**Mus musculus Amd1, S-adenosylmethionine decarboxylase proenzyme 1**

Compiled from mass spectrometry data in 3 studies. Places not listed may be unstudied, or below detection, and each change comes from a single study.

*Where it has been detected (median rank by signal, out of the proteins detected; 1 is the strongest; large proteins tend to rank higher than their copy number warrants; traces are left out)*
B16-F10 cells [no. 5100 of 7400 (1 study)]

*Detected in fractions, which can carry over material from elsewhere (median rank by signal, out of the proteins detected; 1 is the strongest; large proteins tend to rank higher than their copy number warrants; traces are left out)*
gastrocnemius muscle, soluble fraction [no. 750 of 4300 (1 study)]

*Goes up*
LPS (6 h) vs untreated, in MARCKS knockout cells, in immortalized mouse macrophages with CRISPR MARCKS knockout: 3.3-fold (n=3)